**A8K6G9 cDNA FLJ76871, highly similar to Homo sapiens DEAH (Asp-Glu-Ala-His) box polypeptide 38 (DHX38), mRNA in Homo sapiens**

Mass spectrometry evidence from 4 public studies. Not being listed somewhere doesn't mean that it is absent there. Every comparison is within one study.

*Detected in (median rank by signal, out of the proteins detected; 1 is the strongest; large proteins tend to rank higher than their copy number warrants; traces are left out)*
  T2 cells; no. 1200 of 4700 (1 study)
  coronary artery smooth muscle cells; no. 2500 of 4000 (1 study)
  gingival fibroblasts (Homo sapiens with Human alphaherpesvirus 1); no. 3300 of 5200 (1 study)

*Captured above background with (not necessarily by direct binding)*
  anti-FLAG (FLAG-TCF7L1) pull-down vs IgG control — chromatin immunoprecipitates from doxycycline-induced human H9-TCF7L1 embryonic stem cells — 32-fold (n=3)